## At3g59500 – Integral membrane HRF1 family protein in Arabidopsis thaliana

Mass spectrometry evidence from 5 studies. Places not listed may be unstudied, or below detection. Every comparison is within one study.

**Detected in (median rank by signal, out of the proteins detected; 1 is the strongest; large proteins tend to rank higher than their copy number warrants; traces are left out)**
root — rank 1800 of 7100 (2 studies, 1400 to 2200)
cultured cells — rank 2600 of 4700 (2 studies, 1600 to 3500)

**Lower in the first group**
nitrogen starvation vs control with nitrogen [Arabidopsis thaliana Col-0 plants]: 2.5x (n=4)
nitrogen starvation vs control with nitrogen, in atg5 knockout [Arabidopsis thaliana plants]: 2.9x (n=4)